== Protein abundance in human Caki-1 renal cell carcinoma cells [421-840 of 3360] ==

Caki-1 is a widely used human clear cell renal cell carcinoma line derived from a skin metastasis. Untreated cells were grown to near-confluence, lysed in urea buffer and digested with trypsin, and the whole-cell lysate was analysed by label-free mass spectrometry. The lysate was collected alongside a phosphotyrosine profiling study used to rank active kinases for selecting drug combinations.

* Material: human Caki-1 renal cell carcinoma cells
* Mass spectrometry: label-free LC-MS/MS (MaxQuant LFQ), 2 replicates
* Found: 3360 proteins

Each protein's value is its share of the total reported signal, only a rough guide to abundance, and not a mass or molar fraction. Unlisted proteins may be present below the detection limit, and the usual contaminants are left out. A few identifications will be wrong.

rank	gene	name	amount (%)
421	CHORDC1	Cysteine and histidine-rich domain-containing protein 1	0.041
422	RPL37A/RPL37AP8	Large ribosomal subunit protein eL43	0.041
423	ARPC4	Actin-related protein 2/3 complex subunit 4	0.04
424	EIF4A3	Eukaryotic initiation factor 4A-III	0.04
425	ALDH18A1	Delta-1-pyrroline-5-carboxylate synthase	0.04
426	PSMC5	26S proteasome regulatory subunit 8	0.04
427	DHX15	ATP-dependent RNA helicase DHX15	0.04
428	RPL31	Large ribosomal subunit protein eL31	0.04
429	PRPF8	Pre-mRNA-processing-splicing factor 8	0.04
430	AP2B1	AP-2 complex subunit beta	0.039
431	H1-5	Histone H1.5	0.039
432	HSPB1	Heat shock protein beta-1	0.039
433	EIF3F	Eukaryotic translation initiation factor 3 subunit F	0.039
434	LAP3	Cytosol aminopeptidase	0.039
435	JPT1	Jupiter microtubule associated homolog 1	0.039
436	EIF3L	Eukaryotic translation initiation factor 3 subunit L	0.039
437	XPO1	Exportin-1	0.039
438	MCM3	DNA replication licensing factor MCM3	0.039
439	BTF3	Transcription factor BTF3	0.038
440	MCM2	DNA replication licensing factor MCM2	0.038
441	RAB1B/RAB1C	Ras-related protein Rab-1B	0.038
442	RPL22	Large ribosomal subunit protein eL22	0.038
443	EIF3D	Eukaryotic translation initiation factor 3 subunit D	0.038
444	IARS1	Isoleucine--tRNA ligase, cytoplasmic	0.038
445	EIF3E	Eukaryotic translation initiation factor 3 subunit E	0.038
446	PSMD3	26S proteasome non-ATPase regulatory subunit 3	0.038
447	RPL19	Large ribosomal subunit protein eL19	0.038
448	FHL2	Four and a half LIM domains protein 2	0.037
449	LAMB1	Laminin subunit beta-1	0.037
450	PSMC1	26S proteasome regulatory subunit 4	0.037
451	SSB	Lupus La protein	0.037
452	ARHGAP1	Rho GTPase-activating protein 1	0.037
453	USP14	Ubiquitin carboxyl-terminal hydrolase 14	0.037
454	RPS24	Small ribosomal subunit protein eS24	0.037
455	ECHS1	Enoyl-CoA hydratase, mitochondrial	0.037
456	PSMC2	26S proteasome regulatory subunit 7	0.037
457	RSL1D1	Ribosomal L1 domain-containing protein 1	0.037
458	RTCB	RNA-splicing ligase RtcB homolog	0.037
459	AIMP1	Aminoacyl tRNA synthase complex-interacting multifunctional protein 1	0.037
460	SNRPD2	Small nuclear ribonucleoprotein Sm D2	0.037
461	RNPEP	Aminopeptidase B	0.037
462	NUP205	Nuclear pore complex protein Nup205	0.036
463	ARPC5	Actin-related protein 2/3 complex subunit 5	0.036
464	RAB11B/RAB11A	Ras-related protein Rab-11B	0.036
465	FUBP1	Far upstream element-binding protein 1	0.036
466	CAPRIN1	Caprin-1	0.036
467	ANXA4	Annexin A4	0.036
468	MAP4	Microtubule-associated protein 4	0.036
469	PSMD7	26S proteasome non-ATPase regulatory subunit 7	0.035
470	SNRPF	Small nuclear ribonucleoprotein F	0.035
471	OLA1	Obg-like ATPase 1	0.035
472	GLRX3	Glutaredoxin-3	0.035
473	GLO1	Lactoylglutathione lyase	0.035
474	RPL28	Large ribosomal subunit protein eL28	0.035
475	ERH	Enhancer of rudimentary homolog	0.035
476	SNRPD3	Small nuclear ribonucleoprotein Sm D3	0.035
477	EEF1A2	Elongation factor 1-alpha 2	0.035
478	RPL34	Large ribosomal subunit protein eL34	0.035
479	BUB3	Mitotic checkpoint protein BUB3	0.034
480	AK2	Adenylate kinase 2, mitochondrial	0.034
481	RAC1	Ras-related C3 botulinum toxin substrate 1	0.034
482	SRSF3	Serine/arginine-rich splicing factor 3	0.034
483	DARS1	Aspartate--tRNA ligase, cytoplasmic	0.033
484	HSP90AB2P	Putative heat shock protein HSP 90-beta 2	0.033
485	RPS10/RPS10P5	Small ribosomal subunit protein eS10	0.033
486	PSMD6	26S proteasome non-ATPase regulatory subunit 6	0.033
487	RPS15	Small ribosomal subunit protein uS19	0.033
488	MCM4/MCM8	DNA replication licensing factor MCM4	0.033
489	EIF4H	Eukaryotic translation initiation factor 4H	0.033
490	RPL35A	Large ribosomal subunit protein eL33	0.033
491	NNMT	Nicotinamide N-methyltransferase	0.033
492	PDCD6IP	Programmed cell death 6-interacting protein	0.033
493	PDLIM1	PDZ and LIM domain protein 1	0.033
494	NARS1	Asparagine--tRNA ligase, cytoplasmic	0.033
495	TPR	Nucleoprotein TPR	0.033
496	GCN1	Stalled ribosome sensor GCN1	0.033
497	SLC7A5/SLC7A7	Large neutral amino acids transporter small subunit 1	0.033
498	MCM7	DNA replication licensing factor MCM7	0.032
499	CAPNS1/CAPNS2	Calpain small subunit 1	0.032
500	PGAM5	Serine/threonine-protein phosphatase PGAM5, mitochondrial	0.032
501	HNRNPR	Heterogeneous nuclear ribonucleoprotein R	0.032
502	DYNLL1	Dynein light chain 1, cytoplasmic	0.032
503	RPS27	Small ribosomal subunit protein eS27	0.032
504	HADHB	Trifunctional enzyme subunit beta, mitochondrial	0.032
505	CSRP1	Cysteine and glycine-rich protein 1	0.032
506	RECQL	ATP-dependent DNA helicase Q1	0.032
507	PSMB1	Proteasome subunit beta type-1	0.031
508	DNAJA1	DnaJ homolog subfamily A member 1	0.031
509	PPIF	Peptidyl-prolyl cis-trans isomerase F, mitochondrial	0.031
510	SUPT16H	FACT complex subunit SPT16	0.031
511	PLIN3	Perilipin-3	0.031
512	PGM1	Phosphoglucomutase-1	0.031
513	NASP	Nuclear autoantigenic sperm protein	0.031
514	PSMC4	26S proteasome regulatory subunit 6B	0.031
515	C1QBP	Complement component 1 Q subcomponent-binding protein, mitochondrial	0.031
516	PUF60	Poly(U)-binding-splicing factor PUF60	0.031
517	ARCN1	Coatomer subunit delta	0.031
518	RPL29	Large ribosomal subunit protein eL29	0.031
519	EIF3M	Eukaryotic translation initiation factor 3 subunit M	0.031
520	PSMA4	Proteasome subunit alpha type-4	0.031
521	SNRPB/SNRPN	Small nuclear ribonucleoprotein-associated proteins B and B'	0.031
522	HPRT1	Hypoxanthine-guanine phosphoribosyltransferase	0.031
523	PABPC4/PABPC4L	Polyadenylate-binding protein 4	0.031
524	FKBP1A	Peptidyl-prolyl cis-trans isomerase FKBP1A	0.03
525	OAT	Ornithine aminotransferase, mitochondrial	0.03
526	ETF1	Eukaryotic peptide chain release factor subunit 1	0.03
527	SSRP1	FACT complex subunit SSRP1	0.03
528	PSMD12	26S proteasome non-ATPase regulatory subunit 12	0.03
529	GNAI2	Guanine nucleotide-binding protein G(i) subunit alpha-2	0.03
530	GOT1	Aspartate aminotransferase, cytoplasmic	0.03
531	CTPS1	CTP synthase 1	0.03
532	ANP32A/ANP32D/ANP32CP	Acidic leucine-rich nuclear phosphoprotein 32 family member A	0.03
533	ESD	S-formylglutathione hydrolase	0.03
534	PYGB	Glycogen phosphorylase, brain form	0.03
535	CAST	Calpastatin	0.03
536	H2AZ2/H2AZ1	Histone H2A.V	0.03
537	IMMT	MICOS complex subunit MIC60	0.03
538	MCM6	DNA replication licensing factor MCM6	0.03
539	EIF4G2	Eukaryotic translation initiation factor 4 gamma 2	0.03
540	RPS17	Small ribosomal subunit protein eS17	0.03
541	FXR1	RNA-binding protein FXR1	0.03
542	RBM8A	RNA-binding protein 8A	0.03
543	SRSF7	Serine/arginine-rich splicing factor 7	0.03
544	SNRNP70	U1 small nuclear ribonucleoprotein 70 kDa	0.029
545	EPB41L2	Band 4.1-like protein 2	0.029
546	HMGB2	High mobility group protein B2	0.029
547	ARPC3	Actin-related protein 2/3 complex subunit 3	0.029
548	NAPA/NAPB	Alpha-soluble NSF attachment protein	0.029
549	MARCKS	Myristoylated alanine-rich C-kinase substrate	0.029
550	NUDT5	ADP-sugar pyrophosphatase	0.029
551	RCC1	Regulator of chromosome condensation	0.029
552	DDX54	ATP-dependent RNA helicase DDX54	0.029
553	LUC7L2/FMC1	Putative RNA-binding protein Luc7-like 2	0.029
554	ANXA11/ANXA13	Annexin A11	0.028
555	CLTA	Clathrin light chain A	0.028
556	TUBB3	Tubulin beta-3 chain	0.028
557	ABCE1	ATP-binding cassette sub-family E member 1	0.028
558	COPG1	Coatomer subunit gamma-1	0.028
559	TYMS	Thymidylate synthase	0.028
560	UBAP2L	Ubiquitin-associated protein 2-like	0.028
561	YWHAH	14-3-3 protein eta	0.028
562	SUMO2/SUMO4/SUMO3	Small ubiquitin-related modifier 2	0.028
563	HNRNPDL	Heterogeneous nuclear ribonucleoprotein D-like	0.028
564	DDX42	ATP-dependent RNA helicase DDX42	0.028
565	ANXA7	Annexin A7	0.028
566	CTNNA1/CTNNA2/CTNNA3	Catenin alpha-1	0.028
567	TRIM25	E3 ubiquitin/ISG15 ligase TRIM25	0.028
568	RPLP1	Large ribosomal subunit protein P1	0.028
569	USP5	Ubiquitin carboxyl-terminal hydrolase 5	0.028
570	LARS1	Leucine--tRNA ligase, cytoplasmic	0.028
571	ARF4	ADP-ribosylation factor 4	0.028
572	SRRM2	Serine/arginine repetitive matrix protein 2	0.028
573	PHGDH	D-3-phosphoglycerate dehydrogenase	0.027
574	S100A6	Protein S100-A6	0.027
575	SLIRP	SRA stem-loop-interacting RNA-binding protein, mitochondrial	0.027
576	PPM1G	Protein phosphatase 1G	0.027
577	OTUB1	Ubiquitin thioesterase OTUB1	0.027
578	VPS35	Vacuolar protein sorting-associated protein 35	0.027
579	SRSF6	Serine/arginine-rich splicing factor 6	0.027
580	SMC3	Structural maintenance of chromosomes protein 3	0.027
581	S100A13	Protein S100-A13	0.027
582	RAP1B/RAP1BL	Ras-related protein Rap-1b	0.027
583	DCTN2	Dynactin subunit 2	0.027
584	SAR1A	Small COPII coat GTPase SAR1A	0.027
585	PSMD4	26S proteasome non-ATPase regulatory subunit 4	0.026
586	SNU13	NHP2-like protein 1	0.026
587	HMGA1	High mobility group protein HMG-I/HMG-Y	0.026
588	CDC42/RHOJ/RHOQ	Cell division control protein 42 homolog	0.026
589	NUP93	Nuclear pore complex protein Nup93	0.026
590	UBE2V1	Ubiquitin-conjugating enzyme E2 variant 1	0.026
591	CHD4	Chromodomain-helicase-DNA-binding protein 4	0.026
592	PSME3	Proteasome activator complex subunit 3	0.026
593	KHDRBS1/KHDRBS2	KH domain-containing, RNA-binding, signal transduction-associated protein 1	0.026
594	YWHAG	14-3-3 protein gamma	0.026
595	U2AF2	Splicing factor U2AF 65 kDa subunit	0.026
596	MARS1	Methionine--tRNA ligase, cytoplasmic	0.026
597	RANGAP1	Ran GTPase-activating protein 1	0.026
598	CNN2	Calponin-2	0.026
599	CPNE3/CPNE5/CPNE2/…	Copine-3	0.026
600	CAPZA2	F-actin-capping protein subunit alpha-2	0.025
601	CBX5	Chromobox protein homolog 5	0.025
602	RPS23	Small ribosomal subunit protein uS12	0.025
603	MCMBP	Mini-chromosome maintenance complex-binding protein	0.025
604	SEPTIN11	Septin-11	0.025
605	PSMA3	Proteasome subunit alpha type-3	0.025
606	COX4I1	Cytochrome c oxidase subunit 4 isoform 1, mitochondrial	0.025
607	EIF2S2	Eukaryotic translation initiation factor 2 subunit 2	0.025
608	ACTR1A	Alpha-centractin	0.025
609	ATPAF1	ATP synthase mitochondrial F1 complex assembly factor 1	0.025
610	GNB1/GNB3	Guanine nucleotide-binding protein G(I)/G(S)/G(T) subunit beta-1	0.025
611	SF3A1	Splicing factor 3A subunit 1	0.025
612	TNPO1	Transportin-1	0.025
613	RBM14	RNA-binding protein 14	0.025
614	ADSS2/ADSS1	Adenylosuccinate synthetase isozyme 2	0.025
615	CRYZ	Quinone oxidoreductase	0.024
616	SSBP1	Single-stranded DNA-binding protein, mitochondrial	0.024
617	QARS1	Glutamine--tRNA ligase	0.024
618	VAT1	Synaptic vesicle membrane protein VAT-1 homolog	0.024
619	EIF5	Eukaryotic translation initiation factor 5	0.024
620	LTA4H	Leukotriene A-4 hydrolase	0.024
621	UQCRC1	Cytochrome b-c1 complex subunit 1, mitochondrial	0.024
622	MCM5	DNA replication licensing factor MCM5	0.024
623	TRAP1	Heat shock protein 75 kDa, mitochondrial	0.024
624	HLA-A	HLA class I histocompatibility antigen, A alpha chain	0.024
625	GRPEL1	GrpE protein homolog 1, mitochondrial	0.024
626	NOP2	28S rRNA (cytosine(4447)-C(5))-methyltransferase	0.024
627	UGDH	UDP-glucose 6-dehydrogenase	0.024
628	PAPSS2	Bifunctional 3'-phosphoadenosine 5'-phosphosulfate synthase 2	0.024
629	NAMPT	Nicotinamide phosphoribosyltransferase	0.024
630	NUDT21	Cleavage and polyadenylation specificity factor subunit 5	0.023
631	DDX19A/DDX25	ATP-dependent RNA helicase DDX19A	0.023
632	UPF1	Regulator of nonsense transcripts 1	0.023
633	ANXA3	Annexin A3	0.023
634	CSNK2A1/CSNK2A3	Casein kinase II subunit alpha	0.023
635	PSMB2	Proteasome subunit beta type-2	0.023
636	LMNB2	Lamin-B2	0.023
637	ERP29	Endoplasmic reticulum resident protein 29	0.023
638	ATP2A2/ATP2A1/ATP2A3	Sarcoplasmic/endoplasmic reticulum calcium ATPase 2	0.023
639	APRT	Adenine phosphoribosyltransferase	0.023
640	SNRPD1	Small nuclear ribonucleoprotein Sm D1	0.023
641	RANBP2/RGPD4	E3 SUMO-protein ligase RanBP2	0.023
642	ITGA3	Integrin alpha-3	0.023
643	SUB1	Activated RNA polymerase II transcriptional coactivator p15	0.023
644	EIF3G	Eukaryotic translation initiation factor 3 subunit G	0.023
645	EIF4B	Eukaryotic translation initiation factor 4B	0.022
646	SEC31A	Protein transport protein Sec31A	0.022
647	RRBP1/NIN	Ribosome-binding protein 1	0.022
648	TXNL1	Thioredoxin-like protein 1	0.022
649	SLC2A1	Solute carrier family 2, facilitated glucose transporter member 1	0.022
650	APEX1	DNA repair nuclease/redox regulator APEX1	0.022
651	RPL36AL/RPL36A	Ribosomal protein eL42-like	0.022
652	HNRNPUL1	Heterogeneous nuclear ribonucleoprotein U-like protein 1	0.022
653	DDX46	Probable ATP-dependent RNA helicase DDX46	0.022
654	VASP	Vasodilator-stimulated phosphoprotein	0.022
655	NSUN2	RNA cytosine C(5)-methyltransferase NSUN2	0.022
656	HARS1	Histidine--tRNA ligase, cytoplasmic	0.022
657	TPD52L2	Tumor protein D54	0.022
658	DDX6	Probable ATP-dependent RNA helicase DDX6	0.022
659	ATOX1	Copper transport protein ATOX1	0.022
660	TWF1	Twinfilin-1	0.022
661	BANF1	Barrier-to-autointegration factor	0.022
662	MYO1C	Unconventional myosin-Ic	0.022
663	RBM3	RNA-binding protein 3	0.022
664	NCEH1	Neutral cholesterol ester hydrolase 1	0.022
665	EWSR1	RNA-binding protein EWS	0.022
666	PNP	Purine nucleoside phosphorylase	0.022
667	FAU	Ubiquitin-like FUBI-ribosomal protein eS30 fusion protein	0.022
668	PCMT1	Protein-L-isoaspartate(D-aspartate) O-methyltransferase	0.022
669	QPRT	Nicotinate-nucleotide pyrophosphorylase [carboxylating]	0.022
670	RPS29	Small ribosomal subunit protein uS14	0.022
671	RAB2A	Ras-related protein Rab-2A	0.022
672	DDX39B	Spliceosome RNA helicase DDX39B	0.022
673	NIBAN1/RAPGEFL1	Protein Niban 1	0.021
674	HYOU1/TEX15	Hypoxia up-regulated protein 1	0.021
675	RAB5C/RAB5B	Ras-related protein Rab-5C	0.021
676	NAA15/NAA16	N-alpha-acetyltransferase 15, NatA auxiliary subunit	0.021
677	SH3BGRL3	SH3 domain-binding glutamic acid-rich-like protein 3	0.021
678	NOP58	Nucleolar protein 58	0.021
679	PFN2	Profilin-2	0.021
680	RPN2	Dolichyl-diphosphooligosaccharide--protein glycosyltransferase subunit 2	0.021
681	ATP5PO	ATP synthase peripheral stalk subunit OSCP, mitochondrial	0.021
682	COPE	Coatomer subunit epsilon	0.021
683	NSFL1C	NSFL1 cofactor p47	0.021
684	RALY	RNA-binding protein Raly	0.021
685	PSMC3	26S proteasome regulatory subunit 6A	0.021
686	EIF3H	Eukaryotic translation initiation factor 3 subunit H	0.021
687	DPYSL2	Dihydropyrimidinase-related protein 2	0.021
688	CORO1B	Coronin-1B	0.021
689	FARSB	Phenylalanine--tRNA ligase beta subunit	0.021
690	FTSJ3	pre-rRNA 2'-O-ribose RNA methyltransferase FTSJ3	0.02
691	DUT	Deoxyuridine 5'-triphosphate nucleotidohydrolase, mitochondrial	0.02
692	CNBP	CCHC-type zinc finger nucleic acid binding protein	0.02
693	NOP56	Nucleolar protein 56	0.02
694	S100A2	Protein S100-A2	0.02
695	IGF2BP2	Insulin-like growth factor 2 mRNA-binding protein 2	0.02
696	EIF2A	Eukaryotic translation initiation factor 2A	0.02
697	SAFB2	Scaffold attachment factor B2	0.02
698	SARNP	SAP domain-containing ribonucleoprotein	0.02
699	TXNDC17	Thioredoxin domain-containing protein 17	0.02
700	SRSF9	Serine/arginine-rich splicing factor 9	0.02
701	HNRNPUL2	Heterogeneous nuclear ribonucleoprotein U-like protein 2	0.02
702	ATXN10	Ataxin-10	0.02
703	S100A16	Protein S100-A16	0.02
704	PRDX4	Peroxiredoxin-4	0.02
705	PFAS	Phosphoribosylformylglycinamidine synthase	0.02
706	SKP1	S-phase kinase-associated protein 1	0.02
707	EIF3K	Eukaryotic translation initiation factor 3 subunit K	0.02
708	COX5A	Cytochrome c oxidase subunit 5A, mitochondrial	0.02
709	SARS1	Serine--tRNA ligase, cytoplasmic	0.02
710	PSMB5	Proteasome subunit beta type-5	0.019
711	DNM1L	Dynamin-1-like protein	0.019
712	SAE1	SUMO-activating enzyme subunit 1	0.019
713	ELOB	Elongin-B	0.019
714	DCTN1	Dynactin subunit 1	0.019
715	DNAJA2	DnaJ homolog subfamily A member 2	0.019
716	HSD17B10	3-hydroxyacyl-CoA dehydrogenase type-2	0.019
717	DLD	Dihydrolipoyl dehydrogenase, mitochondrial	0.019
718	THRAP3	Thyroid hormone receptor-associated protein 3	0.019
719	MYL1/MYL3	Myosin light chain 1/3, skeletal muscle isoform	0.019
720	DSTN	Destrin	0.019
721	DDX18	ATP-dependent RNA helicase DDX18	0.019
722	TRA2B	Transformer-2 protein homolog beta	0.019
723	NAP1L4	Nucleosome assembly protein 1-like 4	0.019
724	SRSF2/SRSF8	Serine/arginine-rich splicing factor 2	0.019
725	U2SURP	U2 snRNP-associated SURP motif-containing protein	0.019
726	ATP6V1A	V-type proton ATPase catalytic subunit A	0.019
727	SF3A3	Splicing factor 3A subunit 3	0.019
728	RAB6A/RAB6B/RAB6C	Ras-related protein Rab-6A	0.019
729	SUGT1	Protein SGT1 homolog	0.019
730	PSMC6	26S proteasome regulatory subunit 10B	0.019
731	PDCD5	Programmed cell death protein 5	0.019
732	RHOG	Rho-related GTP-binding protein RhoG	0.019
733	DEK	Protein DEK	0.018
734	CD59	CD59 glycoprotein	0.018
735	KPNA4	Importin subunit alpha-3	0.018
736	ADAR	Double-stranded RNA-specific adenosine deaminase	0.018
737	PSMD14	26S proteasome non-ATPase regulatory subunit 14	0.018
738	BCCIP	BRCA2 and CDKN1A-interacting protein	0.018
739	DBNL	Drebrin-like protein	0.018
740	ACOT7/ACOT7L	Cytosolic acyl coenzyme A thioester hydrolase	0.018
741	SDHA	Succinate dehydrogenase [ubiquinone] flavoprotein subunit, mitochondrial	0.018
742	WARS1	Tryptophan--tRNA ligase, cytoplasmic	0.018
743	HMGA2	High mobility group protein HMGI-C	0.018
744	UQCRC2	Cytochrome b-c1 complex subunit 2, mitochondrial	0.018
745	GSS	Glutathione synthetase	0.018
746	LMAN1	Protein ERGIC-53	0.018
747	CYB5B	Cytochrome b5 type B	0.018
748	RPL39P5/RPL39	Putative ribosomal protein eL39-like 5	0.018
749	ATP5PD	ATP synthase peripheral stalk subunit d, mitochondrial	0.018
750	G3BP2	Ras GTPase-activating protein-binding protein 2	0.018
751	SDCBP	Syntenin-1	0.018
752	EPHA2/EPHB1/EPHB3/…	Ephrin type-A receptor 2	0.018
753	UBR4	E3 ubiquitin-protein ligase UBR4	0.018
754	CTNND1	Catenin delta-1	0.018
755	JPT2	Jupiter microtubule associated homolog 2	0.017
756	NOLC1	Nucleolar and coiled-body phosphoprotein 1	0.017
757	ALDH7A1	Alpha-aminoadipic semialdehyde dehydrogenase	0.017
758	PFDN5	Prefoldin subunit 5	0.017
759	EFHD2/EFHD1	EF-hand domain-containing protein D2	0.017
760	LAMP1	Lysosome-associated membrane glycoprotein 1	0.017
761	CAPN1	Calpain-1 catalytic subunit	0.017
762	IARS2	Isoleucine--tRNA ligase, mitochondrial	0.017
763	KTN1/MARF1	Kinectin	0.017
764	PSMD8	26S proteasome non-ATPase regulatory subunit 8	0.017
765	PFDN2	Prefoldin subunit 2	0.017
766	IKBIP	Inhibitor of nuclear factor kappa-B kinase-interacting protein	0.017
767	IGF2R	Cation-independent mannose-6-phosphate receptor	0.017
768	FKBP3	Peptidyl-prolyl cis-trans isomerase FKBP3	0.017
769	UBE2K	Ubiquitin-conjugating enzyme E2 K	0.017
770	ATXN2L	Ataxin-2-like protein	0.017
771	HNRNPH3	Heterogeneous nuclear ribonucleoprotein H3	0.017
772	ELOC	Elongin-C	0.017
773	MTA2	Metastasis-associated protein MTA2	0.017
774	L1CAM	Neural cell adhesion molecule L1	0.017
775	TRIP6	Thyroid receptor-interacting protein 6	0.017
776	SNX3	Sorting nexin-3	0.017
777	ALCAM	CD166 antigen	0.017
778	NUMA1	Nuclear mitotic apparatus protein 1	0.017
779	LRRFIP1	Leucine-rich repeat flightless-interacting protein 1	0.017
780	PRPS1	Ribose-phosphate pyrophosphokinase 1	0.017
781	EHD4	EH domain-containing protein 4	0.017
782	ACSL4	Long-chain-fatty-acid--CoA ligase 4	0.016
783	BCAP31	B-cell receptor-associated protein 31	0.016
784	HK1	Hexokinase-1	0.016
785	CALD1	Caldesmon	0.016
786	LIMS1/LIMS3/LIMS4	LIM and senescent cell antigen-like-containing domain protein 1	0.016
787	TFG	Protein TFG	0.016
788	UCHL5	Ubiquitin carboxyl-terminal hydrolase isozyme L5	0.016
789	AKR1A1	Aldo-keto reductase family 1 member A1	0.016
790	PSPH	Phosphoserine phosphatase	0.016
791	GSTK1	Glutathione S-transferase kappa 1	0.016
792	MAGOHB	Protein mago nashi homolog 2	0.016
793	DDX17	Probable ATP-dependent RNA helicase DDX17	0.016
794	BZW2	eIF5-mimic protein 1	0.016
795	PSMB6	Proteasome subunit beta type-6	0.016
796	DBN1	Drebrin	0.016
797	CNPY2	Protein canopy homolog 2	0.016
798	TBL1XR1/TBL1X/TBL1Y	F-box-like/WD repeat-containing protein TBL1XR1	0.016
799	IDH2	Isocitrate dehydrogenase [NADP], mitochondrial	0.016
800	RAD23B	UV excision repair protein RAD23 homolog B	0.016
801	ANP32E	Acidic leucine-rich nuclear phosphoprotein 32 family member E	0.016
802	CIAPIN1	Anamorsin	0.016
803	FHL1	Four and a half LIM domains protein 1	0.016
804	VDAC3	Non-selective voltage-gated ion channel VDAC3	0.016
805	UBA2	SUMO-activating enzyme subunit 2	0.016
806	MT2A/MT1G/MT1M/…	Metallothionein-2	0.016
807	RRM1	Ribonucleoside-diphosphate reductase large subunit	0.016
808	TES	Testin	0.016
809	FUBP3	Far upstream element-binding protein 3	0.015
810	EGFR/ERBB4/ERBB2	Epidermal growth factor receptor	0.015
811	NQO1	NAD(P)H dehydrogenase [quinone] 1	0.015
812	CKAP5	Cytoskeleton-associated protein 5	0.015
813	MYH10	Myosin-10	0.015
814	SCP2	Sterol carrier protein 2	0.015
815	VPS26A	Vacuolar protein sorting-associated protein 26A	0.015
816	AIFM1	Apoptosis-inducing factor 1, mitochondrial	0.015
817	UGP2	UTP--glucose-1-phosphate uridylyltransferase	0.015
818	DNM2	Dynamin-2	0.015
819	XPNPEP1	Xaa-Pro aminopeptidase 1	0.015
820	BRIX1	Ribosome biogenesis protein BRX1 homolog	0.015
821	SRRT	Serrate RNA effector molecule homolog	0.015
822	ACSL3	Fatty acid CoA ligase Acsl3	0.015
823	SNX2	Sorting nexin-2	0.015
824	DDT/DDTL	D-dopachrome decarboxylase	0.015
825	U2AF1/U2AF1L4	Splicing factor U2AF 35 kDa subunit	0.015
826	RBM39/RBM23	RNA-binding protein 39	0.015
827	PSMB7	Proteasome subunit beta type-7	0.015
828	TPM2	Tropomyosin beta chain	0.015
829	GLG1	Golgi apparatus protein 1	0.015
830	PSMA2	Proteasome subunit alpha type-2	0.015
831	MRPL12	Large ribosomal subunit protein bL12m	0.015
832	ADK	Adenosine kinase	0.015
833	ARL3	ADP-ribosylation factor-like protein 3	0.015
834	RAB14	Ras-related protein Rab-14	0.015
835	DAZAP1	DAZ-associated protein 1	0.015
836	RPA1	Replication protein A 70 kDa DNA-binding subunit	0.015
837	METAP1	Methionine aminopeptidase 1	0.015
838	SBDS	Ribosome maturation protein SBDS	0.015
839	BOLA2	BolA-like protein 2	0.014
840	UCHL3	Ubiquitin carboxyl-terminal hydrolase isozyme L3	0.014